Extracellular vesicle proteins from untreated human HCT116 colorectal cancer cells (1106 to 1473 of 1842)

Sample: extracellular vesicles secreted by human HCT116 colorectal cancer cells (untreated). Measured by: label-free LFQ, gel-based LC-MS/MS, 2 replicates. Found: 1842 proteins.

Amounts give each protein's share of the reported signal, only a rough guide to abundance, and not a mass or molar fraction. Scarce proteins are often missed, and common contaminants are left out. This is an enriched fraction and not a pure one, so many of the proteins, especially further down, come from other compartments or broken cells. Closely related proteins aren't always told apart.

gene name	protein	share (ppm)	found in	usual location
CNOT1	CCR4-NOT transcription complex subunit 1	49	2/2	cytoplasm and p-body
CHD4	Chromodomain-helicase-DNA-binding protein 4	49	1/2	nucleus and cytoplasm
ROCK1	Rho-associated protein kinase 1	49	2/2	cytoplasm and cytoskeleton
PLS1	Plastin-1	49	2/2	cytoplasm and cell projection
ROR2	Tyrosine-protein kinase transmembrane receptor ROR2	49	2/2	cell membrane
TOLLIP	Toll-interacting protein	49	1/2	cytoplasm and endosome
UGP2	UTP--glucose-1-phosphate uridylyltransferase	49	2/2	cytoplasm
VPS36	Vacuolar protein-sorting-associated protein 36	49	2/2	cytoplasm and endosome
U2AF2	Splicing factor U2AF 65 kDa subunit	49	1/2	nucleus
FLII	Protein flightless-1 homolog	49	2/2	nucleus and cytoplasm
LMNB1	Lamin-B1	48	2/2	nucleus
RSL1D1	Ribosomal L1 domain-containing protein 1	48	2/2	nucleus and nucleolus
MBTPS1	Membrane-bound transcription factor site-1 protease	48	2/2	endoplasmic reticulum and Golgi
H1-10	Histone H1.10	48	2/2	nucleus and chromosome
IPO9	Importin-9	48	2/2	cytoplasm and nucleus
ELOC	Elongin-C	48	1/2	nucleus
TJP1	Tight junction protein 1	48	2/2	cell membrane and cell junction
GSR	Glutathione reductase, mitochondrial	48	1/2	mitochondrion and cytoplasm
HNRNPH3	Heterogeneous nuclear ribonucleoprotein H3	48	2/2	nucleus
TPP1	Tripeptidyl-peptidase 1	48	2/2	lysosome and melanosome
PTTG1IP	Pituitary tumor-transforming gene 1 protein-interacting protein	48	1/2	membrane and cytoplasm
EPHX1	Epoxide hydrolase 1	47	2/2	microsome membrane and endoplasmic reticulum
MYH14	Myosin-14	47	2/2	
MCMBP	Mini-chromosome maintenance complex-binding protein	47	2/2	nucleus
CAPRIN1	Caprin-1	47	1/2	cytoplasm and cytoplasmic ribonucleoprotein granule
SMG1	Serine/threonine-protein kinase SMG1	47	1/2	nucleus and cytoplasm
SART3	Spliceosome associated factor 3, U4/U6 recycling protein	47	2/2	nucleus and nucleoplasm
METAP1	Methionine aminopeptidase 1	47	2/2	cytoplasm
YKT6	Synaptobrevin homolog YKT6	46	1/2	cytoplasm and cytosol
NFKB2/REL	Nuclear factor NF-kappa-B p100 subunit	46	2/2	nucleus and cytoplasm
ILK	Scaffold protein ILK	46	2/2	cell junction and focal adhesion
EDC4	Enhancer of mRNA-decapping protein 4	46	2/2	cytoplasm and p-body
NXF1	Nuclear RNA export factor 1	46	1/2	nucleus and nucleoplasm
PAPSS1	Bifunctional 3'-phosphoadenosine 5'-phosphosulfate synthase 1	46	2/2	
AGO2	Protein argonaute-2	46	2/2	cytoplasm and p-body
EFNB1	Ephrin-B1	46	2/2	cell membrane and membrane raft
DYNC1I2	Cytoplasmic dynein 1 intermediate chain 2	45	2/2	cytoplasm and cytoskeleton
PGM3	Phosphoacetylglucosamine mutase	45	2/2	
ERO1A	ERO1-like protein alpha	45	2/2	endoplasmic reticulum and Golgi
RABGGTA	Geranylgeranyl transferase type-2 subunit alpha	45	2/2	
ACP1	Low molecular weight phosphotyrosine protein phosphatase	44	1/2	cytoplasm
RPL29	Large ribosomal subunit protein eL29	44	1/2	cytoplasm
DDX47	Probable ATP-dependent RNA helicase DDX47	44	2/2	nucleus and nucleolus
PPCS	Phosphopantothenate--cysteine ligase	44	2/2	
LAMA4	Laminin subunit alpha-4	44	2/2	secreted and extracellular space
RPS24	Small ribosomal subunit protein eS24	44	1/2	cytoplasm and nucleus
MARK2	Serine/threonine-protein kinase MARK2	44	2/2	cell membrane and cytoplasm
P3H1	Prolyl 3-hydroxylase 1	43	2/2	endoplasmic reticulum and secreted
DYNC1LI1	Cytoplasmic dynein 1 light intermediate chain 1	43	1/2	cytoplasm and chromosome
SMARCC2	SWI/SNF complex subunit SMARCC2	43	2/2	nucleus
PSMA2	Proteasome subunit alpha type-2	43	1/2	cytoplasm and nucleus
SF1	Splicing factor 1	43	2/2	nucleus
SYPL1	Synaptophysin-like protein 1	43	1/2	cytoplasmic vesicle membrane and melanosome
ADGRG6	Adhesion G-protein coupled receptor G6	43	2/2	cell membrane
LANCL1	Glutathione S-transferase LANCL1	42	1/2	cytoplasm and cell membrane
IFITM1/IFITM2/IFITM3	Interferon-induced transmembrane protein 1	42	1/2	cell membrane and lysosome
SNRNP70	U1 small nuclear ribonucleoprotein 70 kDa	42	1/2	nucleus and nucleoplasm
HUWE1	E3 ubiquitin-protein ligase HUWE1	42	2/2	cytoplasm and nucleus
UTRN	Utrophin	42	2/2	postsynaptic cell membrane and cytoplasm
ABCC4	ATP-binding cassette sub-family C member 4	42	2/2	basolateral cell membrane and apical cell membrane
SERBP1	SERPINE1 mRNA-binding protein 1	41	1/2	cytoplasm and nucleus
TRAPPC3	Trafficking protein particle complex subunit 3	41	1/2	Golgi and endoplasmic reticulum
CPNE2/CPNE5/CPNE4/…	Copine-2	41	2/2	cytoplasm and nucleus
USP10	Ubiquitin carboxyl-terminal hydrolase 10	41	2/2	cytoplasm and nucleus
TSNAX	Translin-associated protein X	41	1/2	cytoplasm and perinuclear region
GSK3B	Glycogen synthase kinase-3 beta	41	2/2	cytoplasm and nucleus
ABCC2	ATP-binding cassette sub-family C member 2	41	2/2	apical cell membrane
PHF5A	PHD finger-like domain-containing protein 5A	41	1/2	nucleus
TUFM	Elongation factor Tu, mitochondrial	41	1/2	mitochondrion
AP2A2	AP-2 complex subunit alpha-2	41	2/2	cell membrane and membrane
LYPLAL1	Lysophospholipase-like protein 1	40	1/2	cytoplasm and cytosol
B3GAT3/B3GAT2	Galactosylgalactosylxylosylprotein 3-beta-glucuronosyltransferase 3	40	2/2	Golgi
LASP1	LIM and SH3 domain protein 1	40	1/2	cytoplasm and cell cortex
POLR2H	DNA-directed RNA polymerases I, II, and III subunit RPABC3	40	1/2	nucleus and nucleolus
PXDN	Peroxidasin homolog	40	2/2	secreted and extracellular space
CDK2/CDK3/CDK15	Cyclin-dependent kinase 2	40	2/2	cytoplasm and cytoskeleton
DDX46	Probable ATP-dependent RNA helicase DDX46	40	2/2	nucleus and cajal body
SNRNP40	U5 small nuclear ribonucleoprotein 40 kDa protein	39	1/2	nucleus
FERMT1	Fermitin family homolog 1	39	2/2	cytoplasm and cytoskeleton
TMED10	Transmembrane emp24 domain-containing protein 10	39	1/2	endoplasmic reticulum and Golgi
NUDT21	Cleavage and polyadenylation specificity factor subunit 5	39	1/2	nucleus and cytoplasm
HLA-C	HLA class I histocompatibility antigen, C alpha chain	39	1/2	cell membrane and endoplasmic reticulum
RHOB	Rho-related GTP-binding protein RhoB	39	1/2	late endosome membrane and cell membrane
DDX39A	ATP-dependent RNA helicase DDX39A	39	1/2	nucleus and cytoplasm
OPA1	Dynamin-like GTPase OPA1, mitochondrial	39	2/2	mitochondrion
NRDC	Nardilysin	39	2/2	mitochondrion and cell projection
EIF2B1	Translation initiation factor eIF2B subunit alpha	39	2/2	cytoplasm and cytosol
PTGR1	Prostaglandin reductase 1	39	1/2	cytoplasm
LACTB2	Endoribonuclease LACTB2	39	2/2	mitochondrion
PI4KA/PI4KAP2/PI4KAP1	Phosphatidylinositol 4-kinase alpha	38	2/2	cytoplasm and cell membrane
RELA	Transcription factor p65	38	2/2	nucleus and cytoplasm
ILKAP	Integrin-linked kinase-associated serine/threonine phosphatase 2C	38	2/2	cytoplasm
PALS2	Protein PALS2	38	2/2	membrane
SEMA3C	Semaphorin-3C	38	2/2	secreted
SEC23IP	SEC23-interacting protein	38	2/2	cytoplasmic vesicle and copii-coated vesicle membrane
ULBP3/ULBP1	UL16-binding protein 3	38	2/2	cell membrane
GNAQ	Guanine nucleotide-binding protein G(q) subunit alpha	38	2/2	cell membrane and Golgi
RPL38	Large ribosomal subunit protein eL38	38	1/2	cytoplasm
TRIP10	Cdc42-interacting protein 4	38	2/2	cytoplasm and cytoskeleton
SPAG9/MAPK8IP3	C-Jun-amino-terminal kinase-interacting protein 4	38	2/2	cytoplasm and perinuclear region
KPNA3	Importin subunit alpha-4	37	2/2	cytoplasm and nucleus
SLC12A7	Solute carrier family 12 member 7	37	2/2	cell membrane
PDLIM7	PDZ and LIM domain protein 7	37	1/2	cytoplasm and cytoskeleton
RBM25	RNA-binding protein 25	37	1/2	nucleus and cytoplasm
ARHGAP1	Rho GTPase-activating protein 1	37	1/2	cytoplasm
AGL	Glycogen debranching enzyme	37	2/2	cytoplasm
ERBIN	Erbin	37	2/2	cell junction and hemidesmosome
TPP2	Tripeptidyl-peptidase 2	37	2/2	cytoplasm and nucleus
HNRNPA0	Heterogeneous nuclear ribonucleoprotein A0	37	1/2	nucleus
UROD	Uroporphyrinogen decarboxylase	36	2/2	cytoplasm and cytosol
PIK3C2A	Phosphatidylinositol 4-phosphate 3-kinase C2 domain-containing subunit alpha	36	2/2	cell membrane and cytoplasmic vesicle
NHERF2	Na(+)/H(+) exchange regulatory cofactor NHE-RF2	36	1/2	endomembrane system and nucleus
ELOB	Elongin-B	36	1/2	nucleus
MPST	3-mercaptopyruvate sulfurtransferase	36	1/2	cytoplasm and mitochondrion
EIF5	Eukaryotic translation initiation factor 5	36	1/2	cytoplasm
EXOC8	Exocyst complex component 8	35	2/2	cytoplasm and perinuclear region
CYFIP2	Cytoplasmic FMR1-interacting protein 2	35	2/2	cytoplasm and nucleus
HIP1R	Huntingtin-interacting protein 1-related protein	35	2/2	cytoplasm and perinuclear region
RAB14	Ras-related protein Rab-14	35	1/2	recycling endosome and early endosome membrane
TMED9	Transmembrane emp24 domain-containing protein 9	35	1/2	endoplasmic reticulum and Golgi
PRDX3	Thioredoxin-dependent peroxide reductase, mitochondrial	35	1/2	mitochondrion and cytoplasm
ATP5F1B	ATP synthase F(1) complex subunit beta, mitochondrial	35	1/2	mitochondrion
TMEM132A	Transmembrane protein 132A	35	2/2	Golgi and endoplasmic reticulum
RO60	RNA-binding protein RO60	34	2/2	cytoplasm
LYPLA2	Acyl-protein thioesterase 2	34	1/2	cytoplasm
SNX9	Sorting nexin-9	34	2/2	cytoplasmic vesicle membrane and cell membrane
SF3B6	Splicing factor 3B subunit 6	34	1/2	nucleus
DAZAP1	DAZ-associated protein 1	33	1/2	cytoplasm and nucleus
STAT3	Signal transducer and activator of transcription 3	33	2/2	cytoplasm and nucleus
LRRFIP1	Leucine-rich repeat flightless-interacting protein 1	33	2/2	nucleus and cytoplasm
EIF3K	Eukaryotic translation initiation factor 3 subunit K	33	1/2	nucleus and cytoplasm
RABGGTB	Geranylgeranyl transferase type-2 subunit beta	33	1/2	
CFL2	Cofilin-2	33	1/2	nucleus and cytoplasm
PITPNA	Phosphatidylinositol transfer protein alpha isoform	32	1/2	cytoplasm and nucleus
PRIM1	DNA primase small subunit	32	2/2	
PRPF40A	Pre-mRNA-processing factor 40 homolog A	32	2/2	nucleus
PIP4K2A	Phosphatidylinositol 5-phosphate 4-kinase type-2 alpha	32	2/2	cell membrane and nucleus
CUL5	Cullin-5	32	2/2	nucleus
PHB1	Prohibitin 1	32	1/2	mitochondrion and nucleus
CSTF1	Cleavage stimulation factor subunit 1	32	1/2	nucleus
HECTD1	E3 ubiquitin-protein ligase HECTD1	32	1/2	
TXNDC17	Thioredoxin domain-containing protein 17	32	1/2	cytoplasm
TENM3	Teneurin-3	32	2/2	cell membrane and cell projection
RPLP2/RPLP1	Large ribosomal subunit protein P2	31	1/2	
EFR3A/EFR3B	Protein EFR3 homolog A	31	2/2	cell membrane and cytoplasm
KRAS	GTPase KRas	31	1/2	cell membrane and endomembrane system
GBE1	1,4-alpha-glucan-branching enzyme	31	1/2	
LRRC1	Leucine-rich repeat-containing protein 1	31	2/2	cytoplasm and membrane
SMC2	Structural maintenance of chromosomes protein 2	31	1/2	nucleus and cytoplasm
TNFRSF10A	Tumor necrosis factor receptor superfamily member 10A	31	2/2	cell membrane and membrane raft
WDR48	WD repeat-containing protein 48	31	2/2	nucleus and cytoplasm
DDAH2	Putative hydrolase DDAH2	31	1/2	cytoplasm and mitochondrion
ZDHHC5	Palmitoyltransferase ZDHHC5	31	1/2	cell membrane and synapse
PPP2R5D	Serine/threonine-protein phosphatase 2A 56 kDa regulatory subunit delta isoform	31	2/2	cytoplasm and nucleus
ULBP2/RAET1G/RAET1L	UL16-binding protein 2	31	1/2	cell membrane and endoplasmic reticulum
SRC	Proto-oncogene tyrosine-protein kinase Src	30	1/2	cell membrane and mitochondrion
ASMTL	Probable bifunctional dTTP/UTP pyrophosphatase/methyltransferase protein	30	2/2	
EML2	Echinoderm microtubule-associated protein-like 2	30	2/2	cytoplasm and cytoskeleton
PFDN2	Prefoldin subunit 2	30	1/2	nucleus and cytoplasm
PHB2	Prohibitin-2	30	1/2	mitochondrion and cytoplasm
DCAF7	DDB1- and CUL4-associated factor 7	30	1/2	cytoplasm and nucleus
RRP12	RRP12-like protein	30	2/2	nucleus and nucleolus
AP3D1	AP-3 complex subunit delta-1	30	2/2	cytoplasm and Golgi
FGFBP1	Fibroblast growth factor-binding protein 1	29	1/2	secreted and extracellular space
CHMP1B	Charged multivesicular body protein 1b	29	1/2	cytoplasm and cytosol
GNPDA1	Glucosamine-6-phosphate deaminase 1	29	1/2	cytoplasm
NCAPD2/FKBP4	Condensin complex subunit 1	29	1/2	nucleus and cytoplasm
DUSP23	Dual specificity protein phosphatase 23	29	1/2	cytoplasm and cytosol
IPO11	Importin-11	29	2/2	cytoplasm and nucleus
SEC24A	Protein transport protein Sec24A	29	2/2	cytoplasmic vesicle and copii-coated vesicle membrane
BYSL	Bystin	29	2/2	cytoplasm and nucleus
EPB41	Protein 4.1	29	2/2	cytoplasm and cytoskeleton
GRWD1	Glutamate-rich WD repeat-containing protein 1	29	1/2	nucleus and nucleolus
HERC5	E3 ISG15--protein ligase HERC5	29	1/2	cytoplasm and perinuclear region
ABHD10	Palmitoyl-protein thioesterase ABHD10, mitochondrial	29	1/2	mitochondrion
COPS7B	COP9 signalosome complex subunit 7b	28	2/2	cytoplasm and nucleus
LCP1	Plastin-2	28	2/2	cytoplasm and cytoskeleton
BAG6	Large proline-rich protein BAG6	28	2/2	cytoplasm and cytosol
OSBP	Oxysterol-binding protein 1	28	1/2	cytoplasm and cytosol
NOTCH2/NOTCH2NLA	Neurogenic locus notch homolog protein 2	28	2/2	cell membrane and nucleus
ARHGEF16	Rho guanine nucleotide exchange factor 16	28	2/2	cytoplasm
SPRY4	Protein sprouty homolog 4	28	1/2	cytoplasm and cell projection
RRM2B	Ribonucleoside-diphosphate reductase subunit M2 B	28	2/2	cytoplasm and nucleus
USP15	Ubiquitin carboxyl-terminal hydrolase 15	28	2/2	cytoplasm and nucleus
STAG2	Cohesin subunit SA-2	28	2/2	nucleus and chromosome
RFC4	Replication factor C subunit 4	28	2/2	nucleus
XRN2	5'-3' exoribonuclease 2	28	2/2	nucleus and nucleolus
SULT1A1	Sulfotransferase 1A1	28	1/2	cytoplasm
SLC6A6/SLC6A13/SLC6A11	Sodium- and chloride-dependent taurine transporter	28	2/2	cell membrane
MATN2	Matrilin-2	27	2/2	secreted
CRYZ	Quinone oxidoreductase	27	2/2	cytoplasm
BOLA2	BolA-like protein 2	27	1/2	cytoplasm and nucleus
EXOSC4	Exosome complex component RRP41	27	1/2	cytoplasm and nucleus
MAGEB2/MAGEB4/MAGEB10/…	Melanoma-associated antigen B2	27	1/2	
ATXN2L	Ataxin-2-like protein	27	2/2	membrane and cytoplasm
PRPF6	Pre-mRNA-processing factor 6	27	1/2	nucleus and nucleoplasm
RALY	RNA-binding protein Raly	27	1/2	nucleus
DEK	Protein DEK	27	1/2	nucleus
HNRNPUL2	Heterogeneous nuclear ribonucleoprotein U-like protein 2	27	2/2	nucleus
GDA	Guanine deaminase	27	1/2	
RIGI	Antiviral innate immune response receptor RIG-I	26	2/2	cytoplasm and cell projection
PREP	Prolyl endopeptidase	26	2/2	cytoplasm
EXOC4	Exocyst complex component 4	26	2/2	midbody and midbody ring
LRPPRC	Leucine-rich PPR motif-containing protein, mitochondrial	26	1/2	mitochondrion and nucleus
UBAP2L	Ubiquitin-associated protein 2-like	26	2/2	nucleus and chromosome
CKAP4	Cytoskeleton-associated protein 4	26	1/2	endoplasmic reticulum and cell membrane
FARP1	FERM, ARHGEF and pleckstrin domain-containing protein 1	26	2/2	cell membrane and synapse
PRPS2	Ribose-phosphate pyrophosphokinase 2	26	1/2	
GYS1/GYS2	Glycogen [starch] synthase, muscle	26	1/2	
LMNB2	Lamin-B2	26	1/2	nucleus
TARDBP	TAR DNA-binding protein 43	26	1/2	nucleus and cytoplasm
MCAM	Cell surface glycoprotein MUC18	26	2/2	membrane
PFN2	Profilin-2	26	1/2	cytoplasm and cytoskeleton
KLC1	Kinesin light chain 1	26	1/2	cell projection and growth cone
SNX3	Sorting nexin-3	26	1/2	early endosome and cytoplasmic vesicle
DCTN2	Dynactin subunit 2	26	1/2	cytoplasm and cytoskeleton
NHLRC2	NHL repeat-containing protein 2	26	2/2	cytoplasm and cytosol
SEC13	Protein SEC13 homolog	26	1/2	cytoplasmic vesicle and copii-coated vesicle membrane
WASF2	Actin-binding protein WASF2	25	2/2	cytoplasm and cytoskeleton
METRNL	Meteorin-like protein	25	1/2	secreted
EEA1	Early endosome antigen 1	25	2/2	cytoplasm and early endosome membrane
POLR1C	DNA-directed RNA polymerases I and III subunit RPAC1	25	1/2	nucleus and nucleolus
INSR	Insulin receptor	25	2/2	cell membrane and late endosome
ANLN	Anillin	25	1/2	nucleus and cytoplasm
NEDD4L	E3 ubiquitin-protein ligase NEDD4-like	25	2/2	cytoplasm and Golgi
METAP2	Methionine aminopeptidase 2	25	1/2	cytoplasm
ARPC3	Actin-related protein 2/3 complex subunit 3	25	1/2	cytoplasm and cytoskeleton
PALD1	Paladin	25	2/2	cytoplasm and cytosol
FKBP5	Peptidyl-prolyl cis-trans isomerase FKBP5	24	1/2	cytoplasm and nucleus
PGP	Glycerol-3-phosphate phosphatase	24	1/2	
CKAP5	Cytoskeleton-associated protein 5	24	2/2	cytoplasm and cytoskeleton
GTF2I/GTF2IRD2/GTF2IRD2B	General transcription factor II-I	24	1/2	cytoplasm and nucleus
KIDINS220	Kinase D-interacting substrate of 220 kDa	24	1/2	membrane and late endosome
COPS2	COP9 signalosome complex subunit 2	24	1/2	cytoplasm and nucleus
MSH2	DNA mismatch repair protein Msh2	24	1/2	nucleus and chromosome
EXOC5	Exocyst complex component 5	24	2/2	cytoplasm and midbody
SLC4A2	Anion exchange protein 2	24	1/2	apical cell membrane and basolateral cell membrane
PRKACA/PRKACB	cAMP-dependent protein kinase catalytic subunit alpha	24	1/2	cytoplasm and cell membrane
WDR26	WD repeat-containing protein 26	24	2/2	cytoplasm and nucleus
VPS33B	Vacuolar protein sorting-associated protein 33B	24	1/2	late endosome membrane and lysosome
UGGT1	UDP-glucose:glycoprotein glucosyltransferase 1	24	2/2	endoplasmic reticulum
STK24	Serine/threonine-protein kinase 24	24	1/2	cytoplasm and nucleus
STAM2	Signal transducing adapter molecule 2	24	2/2	cytoplasm and early endosome membrane
VAV2	Guanine nucleotide exchange factor VAV2	23	2/2	
ALDH16A1	Aldehyde dehydrogenase family 16 member A1	23	1/2	
EML4	Echinoderm microtubule-associated protein-like 4	23	2/2	cytoplasm and cytoskeleton
TCAF1	TRPM8 channel-associated factor 1	23	1/2	cell membrane
PPP5C	Serine/threonine-protein phosphatase 5	23	2/2	nucleus and cytoplasm
CIT	Citron Rho-interacting kinase	23	1/2	cytoplasm
ASL	Argininosuccinate lyase	23	2/2	
PTMA	Prothymosin alpha	23	1/2	nucleus
RPS6KA1	Ribosomal protein S6 kinase alpha-1	23	2/2	nucleus and cytoplasm
SNRPA1	U2 small nuclear ribonucleoprotein A'	23	1/2	nucleus
TRMT1	tRNA (guanine(26)-N(2))-dimethyltransferase	23	2/2	mitochondrion and nucleus
PPM1G	Protein phosphatase 1G	23	2/2	cytoplasm and membrane
NSUN2	RNA cytosine C(5)-methyltransferase NSUN2	23	2/2	nucleus and nucleolus
PYCR3	Pyrroline-5-carboxylate reductase 3	23	1/2	cytoplasm
KIAA0319L	Dyslexia-associated protein KIAA0319-like protein	23	1/2	cytoplasmic granule membrane and Golgi
MVB12B	Multivesicular body subunit 12B	23	1/2	endosome and late endosome membrane
PLD2	Phospholipase D2	23	2/2	cell membrane
TTYH2	Protein tweety homolog 2	23	1/2	cell membrane
PSMB4	Proteasome subunit beta type-4	23	1/2	cytoplasm and nucleus
DHPS	Deoxyhypusine synthase	23	1/2	
ADSS2/ADSS1	Adenylosuccinate synthetase isozyme 2	23	2/2	cytoplasm and mitochondrion
TAF15	TATA-binding protein-associated factor 2N	23	1/2	nucleus and cytoplasm
PCOLCE2	Procollagen C-endopeptidase enhancer 2	23	1/2	secreted
ATP5F1A	ATP synthase F(1) complex subunit alpha, mitochondrial	22	1/2	mitochondrion and cell membrane
NXN	Nucleoredoxin	22	1/2	cytoplasm and cytosol
RAB13/RAB3C	Ras-related protein Rab-13	22	1/2	cell membrane and cytoplasmic vesicle membrane
TWF2	Twinfilin-2	22	1/2	cytoplasm and cytoskeleton
TPM4	Tropomyosin alpha-4 chain	22	1/2	cytoplasm and cytoskeleton
NOC2L	Nucleolar complex protein 2 homolog	22	2/2	nucleus and nucleoplasm
DENR	Density-regulated protein	22	1/2	cytoplasm
ATP2C1	Calcium-transporting ATPase type 2C member 1	22	2/2	Golgi
SEPTIN8	Septin-8	22	1/2	cytoplasm and cytoskeleton
TNIP1	TNFAIP3-interacting protein 1	22	1/2	cytoplasm and nucleus
FKBP3	Peptidyl-prolyl cis-trans isomerase FKBP3	22	1/2	nucleus
SCFD1	Sec1 family domain-containing protein 1	22	2/2	cytoplasm and endoplasmic reticulum
YTHDF2	YTH domain-containing family protein 2	22	1/2	cytoplasm and cytosol
SSB	Lupus La protein	22	2/2	nucleus
ARHGEF7/ARHGEF6	Rho guanine nucleotide exchange factor 7	22	2/2	cell junction and focal adhesion
RFC2	Replication factor C subunit 2	22	1/2	nucleus
ZYX	Zyxin	22	2/2	cytoplasm and cytoskeleton
SORL1	Sortilin-related receptor	22	1/2	Golgi and endosome membrane
COPG2	Coatomer subunit gamma-2	22	2/2	cytoplasm and cytosol
CRIM1	Cysteine-rich motor neuron 1 protein	22	1/2	secreted and cell membrane
GOLM1	Golgi membrane protein 1	22	2/2	Golgi
CELF1/CELF2	CUGBP Elav-like family member 1	22	1/2	nucleus and cytoplasm
KPNA6/KPNA5	Importin subunit alpha-7	22	2/2	
PSPC1	Paraspeckle component 1	21	1/2	nucleus and nucleolus
LAMTOR1	Ragulator complex protein LAMTOR1	21	1/2	lysosome and late endosome membrane
TCEA1	Transcription elongation factor A protein 1	21	1/2	nucleus
CAT	Catalase	21	1/2	peroxisome
MAP2K2	Dual specificity mitogen-activated protein kinase kinase 2	21	1/2	cytoplasm and membrane
PFDN1	Prefoldin subunit 1	21	1/2	
UFD1	Ubiquitin recognition factor in ER-associated degradation protein 1	21	1/2	nucleus and cytoplasm
MMP15	Matrix metalloproteinase-15	21	1/2	membrane
SAMHD1	Deoxynucleoside triphosphate triphosphohydrolase SAMHD1	21	1/2	nucleus and chromosome
SRSF10/SRSF12	Serine/arginine-rich splicing factor 10	21	1/2	nucleus and cytoplasm
RECQL	ATP-dependent DNA helicase Q1	21	1/2	nucleus
PMM2	Phosphomannomutase 2	21	1/2	cytoplasm
P4HA1	Prolyl 4-hydroxylase subunit alpha-1	21	1/2	endoplasmic reticulum
SCAMP1	Secretory carrier-associated membrane protein 1	21	1/2	Golgi and recycling endosome membrane
PRKCD	Protein kinase C delta type	21	2/2	cytoplasm and perinuclear region
WRNIP1	ATPase WRNIP1	21	1/2	nucleus and cytoplasm
GNL1	Guanine nucleotide-binding protein-like 1	20	2/2	
UBE4A	Ubiquitin conjugation factor E4 A	20	2/2	cytoplasm
SEC24B	Protein transport protein Sec24B	20	2/2	cytoplasmic vesicle and copii-coated vesicle membrane
LANCL2	LanC-like protein 2	20	1/2	nucleus and cytoplasm
EXOSC8	Exosome complex component RRP43	20	1/2	cytoplasm and nucleus
CTNNBL1	Beta-catenin-like protein 1	20	2/2	nucleus and cytoplasm
DNAJC13	DnaJ homolog subfamily C member 13	20	2/2	early endosome and early endosome membrane
PARVA	Alpha-parvin	20	2/2	cell junction and focal adhesion
USP39	Ubiquitin carboxyl-terminal hydrolase 39	20	1/2	nucleus
PPP1R7	Protein phosphatase 1 regulatory subunit 7	20	1/2	nucleus
SAR1A	Small COPII coat GTPase SAR1A	20	1/2	endoplasmic reticulum and Golgi
TMEM106B	Transmembrane protein 106B	20	1/2	late endosome membrane and lysosome
PDXP	Chronophin	20	1/2	cytoplasm and cytosol
GPM6A	Neuronal membrane glycoprotein M6-a	19	1/2	cell membrane and cell projection
SNF8	Vacuolar-sorting protein SNF8	19	1/2	cytoplasm and endosome membrane
SEMA7A	Semaphorin-7A	19	1/2	cell membrane
INTS1	Integrator complex subunit 1	19	2/2	nucleus
SAAL1	Protein SAAL1	19	2/2	nucleus
ATP11A	Phospholipid-transporting ATPase IH	19	2/2	cell membrane and early endosome
TM9SF3	Transmembrane 9 superfamily member 3	19	2/2	membrane
MST1R	Macrophage-stimulating protein receptor	19	2/2	membrane
NT5DC1	5'-nucleotidase domain-containing protein 1	19	1/2	
TUBGCP2	Gamma-tubulin complex component 2	19	2/2	cytoplasm and cytoskeleton
SEH1L	Nucleoporin SEH1	19	2/2	chromosome and centromere
ATRN	Attractin	19	2/2	cell membrane and secreted
OGA	Protein O-GlcNAcase	19	1/2	nucleus and cytoplasm
PCYT2	Ethanolamine-phosphate cytidylyltransferase	18	1/2	
RAB3D/RAB3A	Ras-related protein Rab-3D	18	1/2	cell membrane
SNX27	Sorting nexin-27	18	2/2	early endosome membrane and cytoplasm
FAM234A	Protein FAM234A	18	1/2	membrane
TK1	Thymidine kinase, cytosolic	18	1/2	cytoplasm
CIAPIN1	Anamorsin	18	1/2	cytoplasm and nucleus
RRP9	U3 small nucleolar RNA-interacting protein 2	18	1/2	nucleus and nucleolus
G3BP2	Ras GTPase-activating protein-binding protein 2	18	1/2	cytoplasm and stress granule
NME3	Nucleoside diphosphate kinase 3	18	1/2	mitochondrion and cytoplasm
HDAC1	Histone deacetylase 1	18	1/2	nucleus
MACROH2A2	Core histone macro-H2A.2	18	1/2	nucleus and chromosome
ISOC1	Isochorismatase domain-containing protein 1	18	1/2	
ANKFY1	Rabankyrin-5	18	1/2	cytoplasm and endosome membrane
TBL3	Transducin beta-like protein 3	18	2/2	nucleus and nucleolus
GBA1	Lysosomal acid glucosylceramidase	18	1/2	lysosome
KTN1	Kinectin	18	2/2	endoplasmic reticulum
PURB/PURG	Transcriptional regulator protein Pur-beta	18	1/2	nucleus
TPBG	Trophoblast glycoprotein	18	1/2	cell membrane
AP3B1	AP-3 complex subunit beta-1	18	1/2	cytoplasmic vesicle and clathrin-coated vesicle membrane
EIF3G	Eukaryotic translation initiation factor 3 subunit G	18	1/2	cytoplasm and nucleus
CSK/MATK	Tyrosine-protein kinase CSK	18	1/2	cytoplasm and cell membrane
NUP93	Nuclear pore complex protein Nup93	17	1/2	nucleus and nuclear pore complex
AP3M1	AP-3 complex subunit mu-1	17	1/2	Golgi and cytoplasmic vesicle membrane
B4GALT5/B4GALT6	Beta-1,4-galactosyltransferase 5	17	2/2	Golgi
ANP32A/ANP32D/ANP32CP	Acidic leucine-rich nuclear phosphoprotein 32 family member A	17	1/2	nucleus and cytoplasm
CWF19L1	CWF19-like protein 1	17	2/2	
ABRAXAS2	BRISC complex subunit Abraxas 2	17	1/2	cytoplasm and nucleus
HSPBP1	Hsp70-binding protein 1	17	1/2	
TBC1D10A	TBC1 domain family member 10A	17	2/2	cell projection and microvillus
NAE1	NEDD8-activating enzyme E1 regulatory subunit	17	1/2	cell membrane
GPD1L	Glycerol-3-phosphate dehydrogenase 1-like protein	17	1/2	cytoplasm
NUP37	Nucleoporin Nup37	17	1/2	chromosome and centromere
FAM98A	Protein FAM98A	17	2/2	
LIMA1	LIM domain and actin-binding protein 1	17	1/2	cytoplasm and cell junction
MTOR	Serine/threonine-protein kinase mTOR	17	1/2	lysosome and endoplasmic reticulum
IQGAP3	Ras GTPase-activating-like protein IQGAP3	16	1/2	
DCUN1D3	DCN1-like protein 3	16	1/2	cell membrane and cytoplasm